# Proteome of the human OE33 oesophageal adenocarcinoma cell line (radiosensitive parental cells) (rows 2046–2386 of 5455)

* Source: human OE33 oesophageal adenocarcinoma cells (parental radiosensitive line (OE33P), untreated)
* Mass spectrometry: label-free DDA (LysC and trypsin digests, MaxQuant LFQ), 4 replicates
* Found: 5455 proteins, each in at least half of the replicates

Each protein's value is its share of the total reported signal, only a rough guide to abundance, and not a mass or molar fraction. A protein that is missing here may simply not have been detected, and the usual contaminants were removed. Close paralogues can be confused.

2046. COPG2 Coatomer subunit gamma-2 | 58 ppm
2047. CD46 Membrane cofactor protein | 58 ppm
2048. ATP6V1C1 V-type proton ATPase subunit C 1 | 58 ppm
2049. MRPL19 Large ribosomal subunit protein bL19m | 58 ppm
2050. MRPS30 Large ribosomal subunit protein mL65 | 58 ppm
2051. RBM28 RNA-binding protein 28 | 58 ppm
2052. DCPS m7GpppX diphosphatase | 58 ppm
2053. BUD23 18S rRNA (guanine-N(7))-methyltransferase | 57 ppm
2054. HMGB2 High mobility group protein B2 | 57 ppm
2055. ARHGDIB Rho GDP-dissociation inhibitor 2 | 57 ppm
2056. EIF2AK2 Interferon-induced, double-stranded RNA-activated protein kinase | 57 ppm
2057. PBRM1 Protein polybromo-1 | 57 ppm
2058. TIMM50 Mitochondrial import inner membrane translocase subunit TIM50 | 57 ppm
2059. WAPL Wings apart-like protein homolog | 57 ppm
2060. COX20 Cytochrome c oxidase assembly protein COX20, mitochondrial | 57 ppm
2061. VAMP8 Vesicle-associated membrane protein 8 | 57 ppm
2062. CC2D1A Coiled-coil and C2 domain-containing protein 1A | 57 ppm
2063. AP2S1 AP-2 complex subunit sigma | 57 ppm
2064. POLR1E DNA-directed RNA polymerase I subunit RPA49 | 57 ppm
2065. RPF1 Ribosome production factor 1 | 57 ppm
2066. TSR1 Pre-rRNA-processing protein TSR1 homolog | 57 ppm
2067. LPP Lipoma-preferred partner | 57 ppm
2068. LEMD3 Inner nuclear membrane protein Man1 | 57 ppm
2069. AASDHPPT L-aminoadipate-semialdehyde dehydrogenase-phosphopantetheinyl transferase | 57 ppm
2070. SEC23A Protein transport protein Sec23A | 57 ppm
2071. MAP7 Ensconsin | 57 ppm
2072. ARMC10 Armadillo repeat-containing protein 10 | 57 ppm
2073. ESF1 ESF1 homolog | 57 ppm
2074. RAB8A Ras-related protein Rab-8A | 57 ppm
2075. SPCS2 Signal peptidase complex subunit 2 | 57 ppm
2076. CUL4A Cullin-4A | 57 ppm
2077. MCTS1 Malignant T-cell-amplified sequence 1 | 57 ppm
2078. B3GNT3 N-acetyllactosaminide beta-1,3-N-acetylglucosaminyltransferase 3 | 57 ppm
2079. TSPAN15 Tetraspanin-15 | 57 ppm
2080. ORC3 Origin recognition complex subunit 3 | 57 ppm
2081. SDC1 Syndecan-1 | 57 ppm
2082. DDX10 Probable ATP-dependent RNA helicase DDX10 | 56 ppm
2083. DCAF1 DDB1- and CUL4-associated factor 1 | 56 ppm
2084. ARPC5 Actin-related protein 2/3 complex subunit 5 | 56 ppm
2085. COPS4 COP9 signalosome complex subunit 4 | 56 ppm
2086. ZW10 Centromere/kinetochore protein zw10 homolog | 56 ppm
2087. SNX2 Sorting nexin-2 | 56 ppm
2088. RTN3 Reticulon-3 | 56 ppm
2089. ITPA Inosine triphosphate pyrophosphatase | 56 ppm
2090. RANBP3 Ran-binding protein 3 | 56 ppm
2091. SCD Stearoyl-CoA desaturase | 56 ppm
2092. CBX5 Chromobox protein homolog 5 | 56 ppm
2093. GTF3C3 General transcription factor 3C polypeptide 3 | 56 ppm
2094. COX6B1 Cytochrome c oxidase subunit 6B1 | 56 ppm
2095. VIRMA Protein virilizer homolog | 56 ppm
2096. STAT3 Signal transducer and activator of transcription 3 | 56 ppm
2097. SPTLC1 Serine palmitoyltransferase 1 | 56 ppm
2098. SMARCD2 SWI/SNF-related matrix-associated actin-dependent regulator of chromatin subfamily D member 2 | 56 ppm
2099. PPIL4 Peptidyl-prolyl cis-trans isomerase-like 4 | 56 ppm
2100. USP15 Ubiquitin carboxyl-terminal hydrolase 15 | 56 ppm
2101. SF3B5 Splicing factor 3B subunit 5 | 56 ppm
2102. RAB35 Ras-related protein Rab-35 | 56 ppm
2103. ZFPL1 Zinc finger protein-like 1 | 56 ppm
2104. TARS2 Threonine--tRNA ligase, mitochondrial | 56 ppm
2105. TXNDC9 Thioredoxin domain-containing protein 9 | 56 ppm
2106. FIP1L1 Pre-mRNA 3'-end-processing factor FIP1 | 56 ppm
2107. TMED9 Transmembrane emp24 domain-containing protein 9 | 55 ppm
2108. ATP5ME ATP synthase F(0) complex subunit e, mitochondrial | 55 ppm
2109. ATG4B Cysteine protease ATG4B | 55 ppm
2110. NRDC Nardilysin | 55 ppm
2111. SLC25A22 Mitochondrial glutamate carrier 1 | 55 ppm
2112. ZCCHC8 Zinc finger CCHC domain-containing protein 8 | 55 ppm
2113. C8orf82 UPF0598 protein C8orf82 | 55 ppm
2114. NT5DC2 5'-nucleotidase domain-containing protein 2 | 55 ppm
2115. MT-CO3 Cytochrome c oxidase subunit 3 | 55 ppm
2116. ADSL Adenylosuccinate lyase | 55 ppm
2117. FAM3C Protein FAM3C | 55 ppm
2118. ATP9A Probable phospholipid-transporting ATPase IIA | 55 ppm
2119. ACSL1 Long-chain-fatty-acid--CoA ligase 1 | 55 ppm
2120. IRGQ Immunity-related GTPase family Q protein | 55 ppm
2121. BRI3BP BRI3-binding protein | 55 ppm
2122. KCTD5 BTB/POZ domain-containing protein KCTD5 | 54 ppm
2123. LNPEP Leucyl-cystinyl aminopeptidase | 54 ppm
2124. CHCHD2/CHCHD2P9 Coiled-coil-helix-coiled-coil-helix domain-containing protein 2 | 54 ppm
2125. AP1S1 AP-1 complex subunit sigma-1A | 54 ppm
2126. PMM2 Phosphomannomutase 2 | 54 ppm
2127. GPHN Gephyrin | 54 ppm
2128. TATDN1 Deoxyribonuclease TATDN1 | 54 ppm
2129. IRF3 Interferon regulatory factor 3 | 54 ppm
2130. MORC2 ATPase MORC2 | 54 ppm
2131. CLPX ATP-dependent clpX-like chaperone, mitochondrial | 54 ppm
2132. VBP1 Prefoldin subunit 3 | 54 ppm
2133. HDAC1 Histone deacetylase 1 | 54 ppm
2134. THG1L Probable tRNA(His) guanylyltransferase | 54 ppm
2135. SEC62 Translocation protein SEC62 | 54 ppm
2136. CUX1 Homeobox protein cut-like 1 | 54 ppm
2137. IGF2BP1 Insulin-like growth factor 2 mRNA-binding protein 1 | 54 ppm
2138. SVIL Supervillin | 54 ppm
2139. SELENOO Protein adenylyltransferase SelO, mitochondrial | 54 ppm
2140. THUMPD3 tRNA (guanine(6)-N(2))-methyltransferase THUMP3 | 54 ppm
2141. ENY2 Transcription and mRNA export factor ENY2 | 54 ppm
2142. SLC25A40 Mitochondrial glutathione transporter SLC25A40 | 53 ppm
2143. TSFM Elongation factor Ts, mitochondrial | 53 ppm
2144. CNP 2',3'-cyclic-nucleotide 3'-phosphodiesterase | 53 ppm
2145. PRPF38B Pre-mRNA-splicing factor 38B | 53 ppm
2146. MRPS6 Small ribosomal subunit protein bS6m | 53 ppm
2147. AP3M1 AP-3 complex subunit mu-1 | 53 ppm
2148. SH3GL1 Endophilin-A2 | 53 ppm
2149. TK1 Thymidine kinase, cytosolic | 53 ppm
2150. ARL8A ADP-ribosylation factor-like protein 8A | 53 ppm
2151. NELFB Negative elongation factor B | 53 ppm
2152. CNPY2 Canopy FGF signaling regulator 2 | 53 ppm
2153. CASP8 Caspase-8 | 53 ppm
2154. BCAR3 Breast cancer anti-estrogen resistance protein 3 | 53 ppm
2155. NAXE NAD(P)H-hydrate epimerase | 53 ppm
2156. ESYT2 Extended synaptotagmin-2 | 53 ppm
2157. GGH Gamma-glutamyl hydrolase | 53 ppm
2158. ZYX Zyxin | 53 ppm
2159. NOL10 Nucleolar protein 10 | 53 ppm
2160. HDHD3 Haloacid dehalogenase-like hydrolase domain-containing protein 3 | 53 ppm
2161. IVD Isovaleryl-CoA dehydrogenase, mitochondrial | 53 ppm
2162. ACTB Actin, cytoplasmic 1 | 53 ppm
2163. SYVN1 E3 ubiquitin-protein ligase synoviolin | 52 ppm
2164. EXOSC7 Exosome complex component RRP42 | 52 ppm
2165. CHD1L Chromodomain-helicase-DNA-binding protein 1-like | 52 ppm
2166. GOLGA2 Golgin subfamily A member 2 | 52 ppm
2167. GTF3C2 General transcription factor 3C polypeptide 2 | 52 ppm
2168. CMAS N-acylneuraminate cytidylyltransferase | 52 ppm
2169. FAM136A Protein FAM136A | 52 ppm
2170. TRMT1 tRNA (guanine(26)-N(2))-dimethyltransferase | 52 ppm
2171. SNTB2 Beta-2-syntrophin | 52 ppm
2172. NDUFC2/NDUFC2-KCTD14 NADH dehydrogenase [ubiquinone] 1 subunit C2 | 52 ppm
2173. TBL1XR1 F-box-like/WD repeat-containing protein TBL1XR1 | 52 ppm
2174. MTX1 Metaxin-1 | 52 ppm
2175. AIP AH receptor-interacting protein | 52 ppm
2176. MRPS9 Small ribosomal subunit protein uS9m | 52 ppm
2177. NELFCD Negative elongation factor C/D | 52 ppm
2178. NME3 Nucleoside diphosphate kinase 3 | 52 ppm
2179. NDUFA12 NADH dehydrogenase [ubiquinone] 1 alpha subcomplex subunit 12 | 52 ppm
2180. RRAS2 Ras-related protein R-Ras2 | 52 ppm
2181. ADAM15 Disintegrin and metalloproteinase domain-containing protein 15 | 52 ppm
2182. ASPSCR1 Tether containing UBX domain for GLUT4 | 52 ppm
2183. NDUFB9 NADH dehydrogenase [ubiquinone] 1 beta subcomplex subunit 9 | 52 ppm
2184. WDR82 WD repeat-containing protein 82 | 52 ppm
2185. SNX5 Sorting nexin-5 | 52 ppm
2186. SRCAP Helicase SRCAP | 52 ppm
2187. CWC22 Pre-mRNA-splicing factor CWC22 homolog | 52 ppm
2188. SHCBP1 SHC SH2 domain-binding protein 1 | 52 ppm
2189. MGST3 Glutathione S-transferase 3, mitochondrial | 52 ppm
2190. PURB Transcriptional regulator protein Pur-beta | 52 ppm
2191. NAPA Alpha-soluble NSF attachment protein | 52 ppm
2192. SEL1L Protein sel-1 homolog 1 | 52 ppm
2193. DNTTIP2 Deoxynucleotidyltransferase terminal-interacting protein 2 | 52 ppm
2194. CENPB Major centromere autoantigen B | 52 ppm
2195. AP2A2 AP-2 complex subunit alpha-2 | 52 ppm
2196. PFKFB2 6-phosphofructo-2-kinase/fructose-2,6-bisphosphatase 2 | 51 ppm
2197. PPIL1 Peptidyl-prolyl cis-trans isomerase-like 1 | 51 ppm
2198. ANAPC1 Anaphase-promoting complex subunit 1 | 51 ppm
2199. TBC1D9B TBC1 domain family member 9B | 51 ppm
2200. IFI35 Interferon-induced 35 kDa protein | 51 ppm
2201. NOP10 H/ACA ribonucleoprotein complex subunit 3 | 51 ppm
2202. GAK Cyclin-G-associated kinase | 51 ppm
2203. UBL4A Ubiquitin-like protein 4A | 51 ppm
2204. BDH1 D-beta-hydroxybutyrate dehydrogenase, mitochondrial | 51 ppm
2205. USP39 Ubiquitin carboxyl-terminal hydrolase 39 | 51 ppm
2206. TIMM23/TIMM23B Mitochondrial import inner membrane translocase subunit Tim23 | 51 ppm
2207. IK Protein Red | 51 ppm
2208. VWA8 von Willebrand factor A domain-containing protein 8 | 51 ppm
2209. LIG3 DNA ligase 3 | 51 ppm
2210. NHERF2 Na(+)/H(+) exchange regulatory cofactor NHE-RF2 | 51 ppm
2211. NUP37 Nucleoporin Nup37 | 51 ppm
2212. PRPF3 U4/U6 small nuclear ribonucleoprotein Prp3 | 51 ppm
2213. CNOT3 CCR4-NOT transcription complex subunit 3 | 51 ppm
2214. GNL1 Guanine nucleotide-binding protein-like 1 | 51 ppm
2215. TOP2B DNA topoisomerase 2-beta | 51 ppm
2216. CYB5A Cytochrome b5 | 50 ppm
2217. UTP3 Something about silencing protein 10 | 50 ppm
2218. SLC12A7 Solute carrier family 12 member 7 | 50 ppm
2219. TRNT1 CCA tRNA nucleotidyltransferase 1, mitochondrial | 50 ppm
2220. YAP1 Transcriptional coactivator YAP1 | 50 ppm
2221. LSM3 U6 snRNA-associated Sm-like protein LSm3 | 50 ppm
2222. SAFB2 Scaffold attachment factor B2 | 50 ppm
2223. PKMYT1 Membrane-associated tyrosine- and threonine-specific cdc2-inhibitory kinase | 50 ppm
2224. LSM4 U6 snRNA-associated Sm-like protein LSm4 | 50 ppm
2225. ELMO3 Engulfment and cell motility protein 3 | 50 ppm
2226. EIF2B1 Translation initiation factor eIF2B subunit alpha | 50 ppm
2227. IST1 IST1 homolog | 50 ppm
2228. RAB13 Ras-related protein Rab-13 | 50 ppm
2229. CDC42BPG Serine/threonine-protein kinase MRCK gamma | 50 ppm
2230. UBXN4 UBX domain-containing protein 4 | 50 ppm
2231. CEP170 Centrosomal protein of 170 kDa | 50 ppm
2232. IRAK1 Interleukin-1 receptor-associated kinase 1 | 50 ppm
2233. UAP1 UDP-N-acetylhexosamine pyrophosphorylase | 50 ppm
2234. RAD23A UV excision repair protein RAD23 homolog A | 50 ppm
2235. CAMK2G Calcium/calmodulin-dependent protein kinase type II subunit gamma | 50 ppm
2236. VPS45 Vacuolar protein sorting-associated protein 45 | 50 ppm
2237. RAB2B Ras-related protein Rab-2B | 50 ppm
2238. RBX1 E3 ubiquitin-protein ligase RBX1 | 50 ppm
2239. EMC8 ER membrane protein complex subunit 8 | 50 ppm
2240. TPD52 Tumor protein D52 | 50 ppm
2241. H1-10 Histone H1.10 | 50 ppm
2242. RBM22 Pre-mRNA-splicing factor RBM22 | 50 ppm
2243. CD55 Complement decay-accelerating factor | 49 ppm
2244. TCIRG1 V-type proton ATPase 116 kDa subunit a 3 | 49 ppm
2245. FOSL1 Fos-related antigen 1 | 49 ppm
2246. AFG2B ATPase family gene 2 protein homolog B | 49 ppm
2247. SEC61G Protein transport protein Sec61 subunit gamma | 49 ppm
2248. DECR1 2,4-dienoyl-CoA reductase [(3E)-enoyl-CoA-producing], mitochondrial | 49 ppm
2249. EHD2 EH domain-containing protein 2 | 49 ppm
2250. DNMBP Dynamin-binding protein | 49 ppm
2251. PTK2B Protein-tyrosine kinase 2-beta | 49 ppm
2252. WDR11 WD repeat-containing protein 11 | 49 ppm
2253. RDH14 Retinol dehydrogenase 14 | 49 ppm
2254. ELP3 Elongator complex protein 3 | 49 ppm
2255. REXO2 Oligoribonuclease, mitochondrial | 49 ppm
2256. ZNHIT2 Zinc finger HIT domain-containing protein 2 | 49 ppm
2257. NUCB2 Nucleobindin-2 | 49 ppm
2258. EMC2 ER membrane protein complex subunit 2 | 49 ppm
2259. BRD4 Bromodomain-containing protein 4 | 49 ppm
2260. WASHC4 WASH complex subunit 4 | 49 ppm
2261. SUN2 SUN domain-containing protein 2 | 49 ppm
2262. PHIP PH-interacting protein | 49 ppm
2263. FLAD1 FAD synthase | 48 ppm
2264. UBE2Z Ubiquitin-conjugating enzyme E2 Z | 48 ppm
2265. RAB5A Ras-related protein Rab-5A | 48 ppm
2266. TRADD Tumor necrosis factor receptor type 1-associated DEATH domain protein | 48 ppm
2267. MIPEP Mitochondrial intermediate peptidase | 48 ppm
2268. RBFOX2 RNA binding protein fox-1 homolog 2 | 48 ppm
2269. STUB1 E3 ubiquitin-protein ligase CHIP | 48 ppm
2270. INPP4B Inositol polyphosphate 4-phosphatase type II | 48 ppm
2271. PIP4K2C Phosphatidylinositol 5-phosphate 4-kinase type-2 gamma | 48 ppm
2272. WASHC2A WASH complex subunit 2A | 48 ppm
2273. ALDH9A1 4-trimethylaminobutyraldehyde dehydrogenase | 48 ppm
2274. VPS50 Syndetin | 48 ppm
2275. ORC5 Origin recognition complex subunit 5 | 48 ppm
2276. UBE2S Ubiquitin-conjugating enzyme E2 S | 48 ppm
2277. NUDT19 Acyl-coenzyme A diphosphatase NUDT19 | 48 ppm
2278. DDX41 Probable ATP-dependent RNA helicase DDX41 | 48 ppm
2279. KIF22 Kinesin-like protein KIF22 | 48 ppm
2280. ALDH7A1 Alpha-aminoadipic semialdehyde dehydrogenase | 48 ppm
2281. ASF1B Histone chaperone ASF1B | 48 ppm
2282. FKBP8 Peptidyl-prolyl cis-trans isomerase FKBP8 | 48 ppm
2283. AK1 Adenylate kinase isoenzyme 1 | 47 ppm
2284. ORC2 Origin recognition complex subunit 2 | 47 ppm
2285. DCAF13 DDB1- and CUL4-associated factor 13 | 47 ppm
2286. COG4 Conserved oligomeric Golgi complex subunit 4 | 47 ppm
2287. TLE3 Transducin-like enhancer protein 3 | 47 ppm
2288. LIN7C Protein lin-7 homolog C | 47 ppm
2289. UBE2E1 Ubiquitin-conjugating enzyme E2 E1 | 47 ppm
2290. NHP2 H/ACA ribonucleoprotein complex subunit 2 | 47 ppm
2291. AARS2 Alanine--tRNA ligase, mitochondrial | 47 ppm
2292. GNG5 Guanine nucleotide-binding protein G(I)/G(S)/G(O) subunit gamma-5 | 47 ppm
2293. DYNC1LI2 Cytoplasmic dynein 1 light intermediate chain 2 | 47 ppm
2294. DKFZp686J1372 Epididymis luminal protein 189 | 47 ppm
2295. MCAT Malonyl-CoA-acyl carrier protein transacylase, mitochondrial | 47 ppm
2296. MGME1 Mitochondrial genome maintenance exonuclease 1 | 47 ppm
2297. RBM27 RNA-binding protein 27 | 47 ppm
2298. EIF2B5 Translation initiation factor eIF2B subunit epsilon | 47 ppm
2299. OXSR1 Serine/threonine-protein kinase OSR1 | 47 ppm
2300. NUP50 Nuclear pore complex protein Nup50 | 47 ppm
2301. PPP1CC Serine/threonine-protein phosphatase PP1-gamma catalytic subunit | 47 ppm
2302. PC Pyruvate carboxylase, mitochondrial | 47 ppm
2303. PEF1 Peflin | 47 ppm
2304. YTHDC1 YTH domain-containing protein 1 | 47 ppm
2305. PRNP Major prion protein | 47 ppm
2306. NDUFA7 NADH dehydrogenase [ubiquinone] 1 alpha subcomplex subunit 7 | 47 ppm
2307. PCF11 Pre-mRNA cleavage complex 2 protein Pcf11 | 47 ppm
2308. KIF4A Chromosome-associated kinesin KIF4A | 47 ppm
2309. NAA50 N-alpha-acetyltransferase 50 | 46 ppm
2310. CWF19L1 CWF19-like protein 1 | 46 ppm
2311. UBE3A Ubiquitin-protein ligase E3A | 46 ppm
2312. UTP18 U3 small nucleolar RNA-associated protein 18 homolog | 46 ppm
2313. SRXN1 Sulfiredoxin-1 | 46 ppm
2314. ACAP2 Arf-GAP with coiled-coil, ANK repeat and PH domain-containing protein 2 | 46 ppm
2315. RHOC Rho-related GTP-binding protein RhoC | 46 ppm
2316. ACBD5 Acyl-CoA-binding domain-containing protein 5 | 46 ppm
2317. SHTN1 Shootin-1 | 46 ppm
2318. YKT6 Synaptobrevin homolog YKT6 | 46 ppm
2319. PIN1 Peptidyl-prolyl cis-trans isomerase NIMA-interacting 1 | 46 ppm
2320. TSPAN1 Tetraspanin-1 | 46 ppm
2321. USP47 Ubiquitin carboxyl-terminal hydrolase 47 | 46 ppm
2322. MT-ATP6 ATP synthase F(0) complex subunit a | 46 ppm
2323. COQ9 Ubiquinone biosynthesis protein COQ9, mitochondrial | 46 ppm
2324. TYSND1 Peroxisomal leader peptide-processing protease | 46 ppm
2325. RBM17 Splicing factor 45 | 46 ppm
2326. CLCC1 Chloride channel CLIC-like protein 1 | 46 ppm
2327. RALGPS2 Ras-specific guanine nucleotide-releasing factor RalGPS2 | 46 ppm
2328. MRPL18 Large ribosomal subunit protein uL18m | 46 ppm
2329. P4HA2 Prolyl 4-hydroxylase subunit alpha-2 | 46 ppm
2330. GTF3C4 General transcription factor 3C polypeptide 4 | 46 ppm
2331. GOSR1 Golgi SNAP receptor complex member 1 | 46 ppm
2332. EXOSC5 Exosome complex component RRP46 | 46 ppm
2333. MON2 Protein MON2 homolog | 46 ppm
2334. ORC4 Origin recognition complex subunit 4 | 46 ppm
2335. TYMS Thymidylate synthase | 45 ppm
2336. TSPAN13/TSPAN31 Tetraspanin-13 | 45 ppm
2337. PITPNA Phosphatidylinositol transfer protein alpha isoform | 45 ppm
2338. PVR Poliovirus receptor | 45 ppm
2339. COG1 Conserved oligomeric Golgi complex subunit 1 | 45 ppm
2340. PARP4 Protein mono-ADP-ribosyltransferase PARP4 | 45 ppm
2341. THOC7 THO complex subunit 7 | 45 ppm
2342. PPP4C Serine/threonine-protein phosphatase 4 catalytic subunit | 45 ppm
2343. RPIA Ribose-5-phosphate isomerase | 45 ppm
2344. WASHC5 WASH complex subunit 5 | 45 ppm
2345. CGAS Cyclic GMP-AMP synthase | 45 ppm
2346. CDKN2A Cyclin-dependent kinase inhibitor 2A | 45 ppm
2347. OCRL Inositol polyphosphate 5-phosphatase OCRL | 45 ppm
2348. PTPRF Receptor-type tyrosine-protein phosphatase F | 45 ppm
2349. PAF1 RNA polymerase II-associated factor 1 homolog | 45 ppm
2350. RFC2 Replication factor C subunit 2 | 45 ppm
2351. M0QYT0 RRM domain-containing protein | 45 ppm
2352. USP19 Ubiquitin carboxyl-terminal hydrolase 19 | 45 ppm
2353. NDUFA6 NADH dehydrogenase [ubiquinone] 1 alpha subcomplex subunit 6 | 45 ppm
2354. NCOR2 Nuclear receptor corepressor 2 | 45 ppm
2355. DDX24 ATP-dependent RNA helicase DDX24 | 45 ppm
2356. AGPAT5 1-acyl-sn-glycerol-3-phosphate acyltransferase epsilon | 45 ppm
2357. EXOSC3 Exosome complex component RRP40 | 45 ppm
2358. RNF40 E3 ubiquitin-protein ligase BRE1B | 45 ppm
2359. PTRH1 Peptidyl-tRNA hydrolase | 45 ppm
2360. GATAD2B Transcriptional repressor p66-beta | 45 ppm
2361. TSC22D4 TSC22 domain family protein 4 | 45 ppm
2362. KIF23 Kinesin-like protein KIF23 | 45 ppm
2363. OCLN Occludin | 45 ppm
2364. PDPR Pyruvate dehydrogenase phosphatase regulatory subunit, mitochondrial | 45 ppm
2365. CHAC2 Glutathione-specific gamma-glutamylcyclotransferase 2 | 45 ppm
2366. PPP1R10 Serine/threonine-protein phosphatase 1 regulatory subunit 10 | 45 ppm
2367. GAR1 H/ACA ribonucleoprotein complex subunit 1 | 45 ppm
2368. AGK Acylglycerol kinase, mitochondrial | 45 ppm
2369. NIF3L1 NIF3-like protein 1 | 44 ppm
2370. DHODH Dihydroorotate dehydrogenase (quinone), mitochondrial | 44 ppm
2371. PTBP3 Polypyrimidine tract-binding protein 3 | 44 ppm
2372. PEA15 Astrocytic phosphoprotein PEA-15 | 44 ppm
2373. MORF4L1 Mortality factor 4-like protein 1 | 44 ppm
2374. GSTK1 Glutathione S-transferase kappa 1 | 44 ppm
2375. SUMO1 Small ubiquitin-related modifier 1 | 44 ppm
2376. LAMC2 Laminin subunit gamma-2 | 44 ppm
2377. NUDCD2 NudC domain-containing protein 2 | 44 ppm
2378. MAP4K4 Mitogen-activated protein kinase kinase kinase kinase 4 | 44 ppm
2379. NDUFB8 NADH dehydrogenase [ubiquinone] 1 beta subcomplex subunit 8, mitochondrial | 44 ppm
2380. ARIH1 E3 ubiquitin-protein ligase ARIH1 | 44 ppm
2381. CNOT2 CCR4-NOT transcription complex subunit 2 | 44 ppm
2382. NT5E 5'-nucleotidase | 44 ppm
2383. IBA57 Iron-sulfur cluster assembly factor IBA57, mitochondrial | 44 ppm
2384. EIF4E2 Eukaryotic translation initiation factor 4E type 2 | 44 ppm
2385. UCHL5 Ubiquitin carboxyl-terminal hydrolase | 44 ppm
2386. DRAP1 Dr1-associated corepressor | 44 ppm